## Q8SCS1 – PHIKZ241, Pseudomonas phage phiKZ

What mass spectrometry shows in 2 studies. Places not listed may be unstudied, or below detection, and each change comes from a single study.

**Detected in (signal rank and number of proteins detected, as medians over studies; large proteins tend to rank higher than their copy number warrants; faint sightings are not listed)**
cultured cells (Pseudomonas aeruginosa with Pseudomonas phage phiKZ) | no. 1400 of 3000 (2 studies, 940 to 1900)

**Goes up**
Pseudomonas aeruginosa cells grown in culture; phiKZ infection (5 min) vs uninfected, without Juk: 5x (n=3)

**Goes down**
Pseudomonas aeruginosa cells grown in culture; Juk-expressing vs Juk-lacking cells, both infected with phiKZ for 5 min: 2.1x (n=3)